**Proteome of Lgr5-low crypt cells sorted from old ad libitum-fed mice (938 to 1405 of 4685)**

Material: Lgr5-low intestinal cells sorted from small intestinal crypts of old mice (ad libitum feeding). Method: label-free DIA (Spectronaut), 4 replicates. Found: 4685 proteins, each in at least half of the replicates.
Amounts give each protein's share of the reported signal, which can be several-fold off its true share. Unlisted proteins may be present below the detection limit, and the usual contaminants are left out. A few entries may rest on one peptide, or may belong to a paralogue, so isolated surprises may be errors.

* Abhd14b	0.018%
* Ipo7	0.018%
* Gstm1	0.018%
* Psmg1	0.018%
* Sult1b1	0.018%
* Gss	0.018%
* Abracl	0.018%
* Aldh3a2	0.018%
* Aldh1a1	0.018%
* Ndufb3	0.018%
* Ube2i	0.018%
* Acy1	0.018%
* Mat2b	0.017%
* Lin7c	0.017%
* Aadac	0.017%
* Ndufa9	0.017%
* Apoo	0.017%
* Atox1	0.017%
* Eif5	0.017%
* Plgrkt	0.017%
* Arpin	0.017%
* Atp2a3	0.017%
* Ipo5	0.017%
* Nutf2	0.017%
* Tmem33	0.017%
* Glod5	0.017%
* Etfdh	0.017%
* Psmd3	0.017%
* Dnpep	0.017%
* Myh10	0.017%
* Eif2a	0.017%
* Srrt	0.017%
* Bcap31	0.017%
* Acads	0.017%
* Chmp4b	0.017%
* Naa15	0.017%
* Cope	0.017%
* Eif3e	0.017%
* Myh11	0.017%
* Ap1m2	0.017%
* Nucks1	0.017%
* Pck2	0.017%
* Arf6	0.017%
* Aldh1l1	0.017%
* Aldh16a1	0.017%
* H2-D1	0.017%
* Ivd	0.017%
* Grhpr	0.017%
* Pdcd6ip	0.017%
* Ftl1	0.017%
* Srsf5	0.017%
* Pgm3	0.017%
* Usp4	0.017%
* Rcc1	0.017%
* Mat2a	0.017%
* Eml4	0.016%
* Nudc	0.016%
* Acot13	0.016%
* Dnaja2	0.016%
* Sod2	0.016%
* Aimp2	0.016%
* Gdpd1	0.016%
* Pck1	0.016%
* Chd4	0.016%
* Srp68	0.016%
* Farsa	0.016%
* Actn1	0.016%
* Defa24	0.016%
* Gls	0.016%
* Mcm5	0.016%
* Farsb	0.016%
* G6pdx	0.016%
* Rab3d	0.016%
* Abce1	0.016%
* FAM120A	0.016%
* Pcdh20	0.016%
* Lman2	0.016%
* Fbp1	0.016%
* Kif5b	0.016%
* Psmd7	0.016%
* Hk2	0.016%
* Sypl1	0.016%
* Enpep	0.016%
* Fen1	0.016%
* Pon3	0.016%
* Acat2	0.016%
* Hp1bp3	0.016%
* Nsfl1c	0.016%
* Por	0.016%
* Cnpy2	0.016%
* Rangap1	0.016%
* Fdps	0.016%
* Ehhadh	0.016%
* Pgp	0.016%
* Cpt1a	0.016%
* Ctbp1	0.016%
* Rps29	0.016%
* Nomo1	0.015%
* Casp3	0.015%
* Syngr2	0.015%
* Xpo1	0.015%
* Itgb1	0.015%
* Npm3	0.015%
* Ddx39a	0.015%
* Tfrc	0.015%
* Anxa5	0.015%
* Metap2	0.015%
* Slc25a15	0.015%
* Mcm4	0.015%
* Sacm1l	0.015%
* Strap	0.015%
* Elob	0.015%
* Itga6	0.015%
* Mtco1	0.015%
* Mmp7	0.015%
* Nudt21	0.015%
* Psme3	0.015%
* Upf1	0.015%
* Dctn2	0.015%
* Purb	0.015%
* Psmd12	0.015%
* Cad	0.015%
* Lars1	0.015%
* Psmd14	0.015%
* Ube2k	0.015%
* Eif4e	0.015%
* Serpina1a/Serpina1c	0.015%
* Pgm2	0.015%
* Arl1	0.015%
* Pcca	0.015%
* Cda	0.015%
* Ktn1	0.015%
* Sf3a3	0.015%
* Otub1	0.015%
* Psmc6	0.015%
* Pak2	0.015%
* Gar1	0.015%
* Safb	0.015%
* Pfkl	0.015%
* Clint1	0.015%
* Klk1	0.015%
* Mpdu1	0.015%
* Cdc5l	0.015%
* Psmb5	0.015%
* Hmgcl	0.015%
* Hic2	0.015%
* Pak1	0.015%
* Tm9sf2	0.015%
* Rdh11	0.015%
* Sephs2	0.014%
* Pccb	0.014%
* Sugt1	0.014%
* Tpm4	0.014%
* Cpne3	0.014%
* Atxn2	0.014%
* Gtf2a1	0.014%
* M6pr	0.014%
* Casp1	0.014%
* Tst	0.014%
* Myo7b	0.014%
* Smarca5	0.014%
* Gatd3	0.014%
* Lsm8	0.014%
* Stt3b	0.014%
* Ddx1	0.014%
* Pdap1	0.014%
* Sfxn3	0.014%
* Ufc1	0.014%
* Ces1e	0.014%
* Ppa2	0.014%
* Asah1	0.014%
* Tomm70	0.014%
* Cops3	0.014%
* Snx1	0.014%
* Ndufb6	0.014%
* Ghrl	0.014%
* Tma7	0.014%
* Rab14	0.014%
* Pgrmc2	0.014%
* Ndufb11	0.014%
* Crocc	0.014%
* Psmb9	0.014%
* Cmas	0.014%
* Rnmt	0.014%
* Uba2	0.014%
* Pfas	0.014%
* Ptrh2	0.014%
* Abcf1	0.014%
* Snrpf	0.014%
* Jpt2	0.014%
* Lpcat3	0.014%
* Acin1	0.014%
* Atp6v1b2	0.014%
* Tmx1	0.014%
* Derl1	0.014%
* Ech1	0.014%
* Rab5c	0.014%
* Cyp51a1	0.014%
* Clta	0.014%
* Mydgf	0.014%
* Adsl	0.014%
* Fam3d	0.014%
* Ubap2	0.014%
* Ugp2	0.014%
* Ndufb1	0.013%
* Top2b	0.013%
* Sec22b	0.013%
* Ndufa7	0.013%
* Ddc	0.013%
* Sec23a	0.013%
* H3-5/H3-3a	0.013%
* Psmb3	0.013%
* Isoc1	0.013%
* Yars1	0.013%
* Sdhc	0.013%
* Sap18	0.013%
* Ranbp2	0.013%
* Acss1	0.013%
* Pin1	0.013%
* Qsox1	0.013%
* Safb2	0.013%
* Timm44	0.013%
* Ide	0.013%
* Pafah1b1	0.013%
* Skp1	0.013%
* Mbnl1	0.013%
* Thrap3	0.013%
* Dsg2	0.013%
* Mtx1	0.013%
* Cox20	0.013%
* Atad3a	0.013%
* Sumo1	0.013%
* Srp14	0.013%
* Tf	0.013%
* RTRAF	0.013%
* Pex26	0.013%
* Tpp1	0.013%
* Oxct1	0.013%
* Pafah1b2	0.013%
* Cd2ap	0.013%
* Tbca	0.013%
* Iqgap2	0.013%
* Nap1l1	0.013%
* Mpc2	0.013%
* Btf3l4	0.013%
* Parp1	0.013%
* Drg1	0.013%
* Chmp1b1	0.013%
* Nras	0.013%
* Hnrnpdl	0.013%
* Ndufa5	0.013%
* Atp6v1a	0.013%
* Tomm20	0.013%
* Uso1	0.013%
* Pcnp	0.013%
* Ythdf3	0.013%
* Septin5	0.013%
* Asns	0.013%
* Slc30a7	0.013%
* Sec11a	0.013%
* Acsl5	0.013%
* Plekhg3	0.013%
* Tmod3	0.013%
* Alg5	0.013%
* Nop58	0.013%
* Uchl3	0.013%
* Eif1ax	0.013%
* Arglu1	0.013%
* Add1	0.013%
* Snx2	0.013%
* Olfm4	0.013%
* Ybx3	0.013%
* Snx9	0.013%
* Efhd2	0.013%
* Alad	0.013%
* Vps4b	0.013%
* Mta2	0.013%
* Add3	0.013%
* Mrpl21	0.013%
* Eif1b	0.013%
* Atad1	0.013%
* Faf1	0.013%
* Spcs1	0.013%
* Sec13	0.013%
* Chchd2	0.013%
* Misp	0.013%
* Papss2	0.013%
* Ap2a1	0.012%
* Vps26a	0.012%
* Cbx1	0.012%
* Reep6	0.012%
* Ap2s1	0.012%
* Pin4	0.012%
* Actl6a	0.012%
* Comt	0.012%
* Vps29	0.012%
* Aimp1	0.012%
* Larp1	0.012%
* Glrx5	0.012%
* Cwc27	0.012%
* Pigs	0.012%
* Tff3	0.012%
* Magoh	0.012%
* Psmd8	0.012%
* Vcl	0.012%
* Apool	0.012%
* Psmd1	0.012%
* Dpp3	0.012%
* Eif3j1	0.012%
* Prxl2a	0.012%
* Aacs	0.012%
* Coq9	0.012%
* Mmut	0.012%
* Mtnd1	0.012%
* Ociad1	0.012%
* Ndufv3	0.012%
* Scyl2	0.012%
* Mapk15	0.012%
* Rer1	0.012%
* Glb1	0.012%
* Ctsd	0.012%
* Grpel1	0.012%
* Oxa1l	0.012%
* Cpe	0.012%
* Scfd1	0.012%
* Psmd2	0.012%
* Dpy30	0.012%
* Pacsin2	0.012%
* Ndufs2	0.012%
* Ap1g1	0.012%
* Camta2	0.012%
* Snw1	0.012%
* Mtpn	0.012%
* Sf3a1	0.012%
* Gmppa	0.012%
* Hint2	0.012%
* Hexb	0.012%
* Mcm6	0.012%
* Kpna2	0.012%
* Sh3bgrl	0.012%
* Suox	0.012%
* Dnajc2	0.012%
* Ppil1	0.012%
* Rreb1	0.012%
* Mapk1ip1l	0.012%
* Snx5	0.012%
* Slc25a4	0.012%
* Myg1	0.012%
* Psmc4	0.012%
* Ndufs8	0.012%
* Mtdh	0.012%
* Sec23b	0.012%
* Gmps	0.012%
* Slc7a1	0.012%
* Prkar2a	0.012%
* Gnai3	0.012%
* Gnb1	0.012%
* Casp6	0.012%
* Iars2	0.012%
* Snrpb2	0.012%
* Dcps	0.012%
* Tpd52l2	0.012%
* Snx3	0.012%
* Rab35	0.012%
* Coro2a	0.012%
* Lamp1	0.012%
* Papola	0.012%
* Khk	0.012%
* Csnk1a1	0.012%
* Pmpca	0.012%
* Jpt1	0.012%
* Hkdc1	0.011%
* Gtf2i	0.011%
* Rala	0.011%
* Cstf2	0.011%
* Calu	0.011%
* Csnk2a1	0.011%
* Rsl1d1	0.011%
* Blvra	0.011%
* Acot1	0.011%
* Tnpo1	0.011%
* Rab3a	0.011%
* Defa9	0.011%
* Cck	0.011%
* Slc25a13	0.011%
* Dnmt1	0.011%
* Rab1b	0.011%
* Sf3b6	0.011%
* Anxa7	0.011%
* Arl8b	0.011%
* Tbc1d15	0.011%
* Lsm2	0.011%
* Acsm5	0.011%
* Dnm1l	0.011%
* Atp8b1	0.011%
* Ifitm2	0.011%
* Dnajc3	0.011%
* Ppp1cc	0.011%
* Ap2b1	0.011%
* Epb41l3	0.011%
* Cnn3	0.011%
* Pdxk	0.011%
* Rbm47	0.011%
* Mtatp8	0.011%
* Src	0.011%
* Aldh5a1	0.011%
* Timm9	0.011%
* Dhrs1	0.011%
* Znf207	0.011%
* Rdh7	0.011%
* Cox17	0.011%
* Tcea1	0.011%
* Acox1	0.011%
* B4galnt1	0.011%
* Dcakd	0.011%
* Dmbt1	0.011%
* Cltb	0.011%
* Itga3	0.011%
* Cttn	0.011%
* Mesd	0.011%
* Vta1	0.011%
* Rbm12b2	0.011%
* Tpp2	0.011%
* Psmd6	0.011%
* Tcerg1	0.011%
* Golga3	0.011%, found in 2 of 4
* Mars1	0.011%
* Bcat2	0.011%
* Pqbp1	0.011%
* Psmd5	0.011%
* Smc1a	0.011%
* Prpf6	0.011%
* Samhd1	0.011%
* Mkx	0.011%
* Dnase1	0.011%
* Dpm1	0.011%
* H2-Ab1	0.011%
* Preb	0.011%
* Cuta	0.011%
* Prpf40a	0.011%
* Usp54	0.011%
* Ndufs6	0.011%
* Hacd3	0.011%
* Tomm40	0.011%
* Picalm	0.011%
* Acp1	0.011%
* Slc25a20	0.011%
* Dnm2	0.011%
* Sgta	0.011%
* Eif3h	0.011%
* Naxe	0.011%
* Snx6	0.011%
* Ccar1	0.011%
* Timm50	0.011%
* Usp9x	0.011%
* Lars2	0.011%
* Srprb	0.011%
* Pbld1	0.011%
* Srrm1	0.011%
* Selenom	0.011%
* Creld2	0.011%
* Atosa	0.011%
* Rprd1b	0.011%
* Srsf10	0.011%
* Aars1	0.011%
* Gne	0.011%
* Acad9	0.011%
* Gnb3	0.011%